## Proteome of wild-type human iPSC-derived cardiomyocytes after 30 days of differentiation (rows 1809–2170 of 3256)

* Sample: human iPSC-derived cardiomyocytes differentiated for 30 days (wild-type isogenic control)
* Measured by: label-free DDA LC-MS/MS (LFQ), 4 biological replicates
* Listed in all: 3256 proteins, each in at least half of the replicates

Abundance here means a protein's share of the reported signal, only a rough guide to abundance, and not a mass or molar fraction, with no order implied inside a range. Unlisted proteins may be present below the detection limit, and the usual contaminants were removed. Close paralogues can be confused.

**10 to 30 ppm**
* ABHD16A
* ACOT7
* ACP1
* ACSL4
* ACTR10
* ADCY5
* ADD2
* AHNAK2
* AKAP8
* ALDH1L2
* ANO6
* ANXA7
* AP1M1
* AP3D1
* APEH
* APOL2
* AQP1
* AQR
* ARF5
* ARF6
* ARFGAP2
* ARMCX1
* ARMT1
* ASH2L
* ATP6V0A1
* ATPAF2
* ATXN10
* BACC1
* BAZ1B
* BLVRA
* BMP5
* BPHL
* BPNT2
* BRD3
* CAND2
* CASZ1
* CBR1
* CBS
* CCDC6
* CCDC9B
* CDIPT
* CDK11B/CDK11A
* CELF1
* CELF2
* CEP170
* CFAP20
* CHID1
* CHMP6
* CHP1
* CIAPIN1
* CLASP1
* CLINT1
* CMPK1
* COIL
* COL14A1
* COL1A2
* COPS8
* COX20
* CPNE3
* CPOX
* CPSF2
* CPSF3
* CREB1
* CRKL
* CSRP2
* CUL1
* CUL2
* CUTA
* CYP51A1
* CYRIB
* DCAKD
* DCTN4
* DDX19A
* DDX50
* DDX54
* DHRS3
* DHRS4/DHRS4L2
* DHX30
* DIS3
* DNAJC10
* DNMT3A
* DPP7
* DRG1
* DSC2
* DUSP3
* DYNLRB1
* ECPAS
* ECSIT
* EDF1
* EIF1AX/EIF1AY
* EIF2AK2
* EIF4E
* EIF5
* ELAC2
* EMC3
* EMC8
* EPB41L5
* EPN2
* ERAP1
* ETF1
* EXOC4
* EXOSC10
* EXOSC2
* FAF2
* FDFT1
* FDXR
* FHOD3
* FKBP5
* GART
* GATA4
* GBA1
* GBF1
* GCAT
* GFPT1
* GLRX5
* GM2A
* GNAI1
* GNAQ
* GPRIN3
* GPX7
* GPX8
* GSK3B
* GSTM2
* GSTM3
* GSTO1
* GTF2F1
* GYPC/CNTNAP2
* HAT1
* HAX1
* HEBP1
* HEPH
* HEXIM1
* HIP1
* HLA-B
* HPS3
* HSDL1
* HSPB3
* HTRA2
* ICAM1
* IMPA1
* INF2
* INTS3
* IPO9
* IQGAP1
* IST1
* ITGA3
* ITGA7
* ITSN2
* IWS1
* JAGN1
* KDM3B
* LAMA5
* LAMTOR2
* LLPH
* LMAN2L
* LMOD1
* LMOD2
* LRATD2
* LRP1
* LSM2
* LUZP1
* M6PR
* MAIP1
* MAP4K4
* MAPRE2
* MATN2
* MBD3
* MBOAT7
* MCAT
* MCTS1
* MEF2A
* MGST2
* MIPEP
* MLF2
* MMGT1
* MMP24OS
* MPST
* MRE11
* MRPL18
* MRPL22
* MRPL27
* MRPL43
* MRPL47
* MRPL48
* MRPL54
* MRPL55
* MRPL57
* MRPS10
* MRPS16
* MRPS18A
* MRPS6
* MSH2
* MSH6
* MSI2
* MT-CO1
* MTUS1
* MYZAP
* NAA15
* NAGK
* NANS
* NARS2
* NAT10
* NBAS
* NDUFB7
* NELFE
* NFS1
* NIPSNAP3B
* NLN
* NOP16
* NPLOC4
* NRBP1
* NT5C2
* NUBPL
* NUDT19
* NUFIP2
* NUP160
* NUP54
* NUP85
* NUTF2
* NXF1
* OXSM
* OXSR1
* PACSIN2
* PAF1
* PAIP1
* PBX1
* PBXIP1
* PCYT1A/PCYT1B
* PDCD10
* PDP1
* PEX14
* PFAS
* PFDN5
* PIGK
* PKN2
* PLBD2
* PLCXD3
* PLOD2
* PML
* POFUT2
* POLR2C
* POLR2E
* POLR2H
* POSTN
* PPP1R8
* PPP2R2A
* PQBP1
* PRKRA
* PRP4K
* PRRC2C
* PSMD5
* PTDSS2
* PTPA
* PTPN11
* PTRH2
* PUM3
* PURB
* PWP1
* PYCR2
* QDPR
* QPRT
* RAB13
* RAB35
* RAB8A
* RAD23A
* RALB
* RBM12B
* RBM22
* RBM34
* RBM42
* RCOR1
* RCSD1
* RDH13
* RECQL
* ROCK1
* ROR1
* RPL7L1
* RRAS2
* RSF1
* RTN4IP1
* SAFB2
* SCAF4
* SCAMP3
* SCUBE3
* SDCBP
* SDF2
* SDF4
* SELENOH
* SENP3
* SEPTIN5
* SIGMAR1
* SKIC8
* SLC16A3
* SLC1A3
* SLC20A2
* SLC25A10
* SLC25A20
* SLC2A1
* SLC38A2
* SLIT3
* SMARCA1
* SNRPF
* SPAG7
* SPNS1
* SPTLC1
* SRI
* SRP68
* SRP72
* SRSF9
* STAG2
* STK26
* STRIP2
* STX18
* STX4
* SUMF2
* SUPT6H
* SYNE1
* TAMM41
* TARS2
* TBL2
* TBL3
* TCEA1
* TGFB1I1
* THOC2
* TIMM9
* TIMMDC1
* TJP2
* TM9SF2
* TMCO1
* TMED1
* TMEM214
* TMX2
* TNKS1BP1
* TOMM20
* TPD52
* TRIP12
* TRMT1L
* TRNT1
* UBA3
* UBE2K
* UBE3A
* UBXN4
* UGDH
* UQCC2
* VAMP2
* VCAN
* VPS52
* VTA1
* VTI1B
* WDR18
* WDR77
* WDR82
* WFS1
* YIF1A
* YIF1B
* YME1L1
* YTHDC1
* YTHDF2
* ZC3H15
* ZC3H4
* ZCCHC8
* ZW10